**NAE1, NEDD8-activating enzyme E1 regulatory subunit, Macaca mulatta [F6RFF8]**

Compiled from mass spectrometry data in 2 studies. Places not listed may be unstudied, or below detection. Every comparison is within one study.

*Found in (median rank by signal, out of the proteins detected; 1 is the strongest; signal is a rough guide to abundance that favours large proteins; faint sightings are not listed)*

* femoral vein [no. 730 of 3300 (1 study)]
* pituitary gland [no. 1700 of 7200 (1 study)]
* fallopian tube [no. 1600 of 6400 (1 study)]
* spleen [no. 1700 of 6400 (1 study)]
* thyroid gland [no. 1500 of 5000 (1 study)]
* heart [no. 1400 of 3300 (1 study)]
* facial skin [no. 1400 of 3400 (1 study)]
* supramarginal gyrus [no. 2000 of 6200 (1 study)]
* duodenum [no. 2000 of 5900 (1 study)]
* stomach [no. 2200 of 6600 (1 study)]
* seminal plasma [no. 1100 of 1600 (1 study)]
* ovary [no. 1800 of 4400 (1 study)]
* cecum [no. 2400 of 6500 (1 study)]
* adrenal gland [no. 2500 of 7100 (1 study)]
* thymus [no. 2500 of 6800 (1 study)]
* lung [no. 2400 of 6200 (1 study)]
* uterus [no. 2100 of 4800 (1 study)]
* frontal pole [no. 2400 of 6000 (1 study)]
* superior temporal gyrus [no. 2400 of 6000 (1 study)]
* hypothalamus [no. 2600 of 6100 (1 study)]
* liver [no. 2400 of 4900 (1 study)]
* hippocampus [no. 2600 of 5800 (1 study)]
* femoral artery [no. 2100 of 3500 (1 study)]
* pancreas [no. 2600 of 5300 (1 study)]
* ileocecum [no. 2800 of 5300 (1 study)]
* carotid artery [no. 2700 of 4500 (1 study)]
* kidney [no. 3300 of 5900 (1 study)]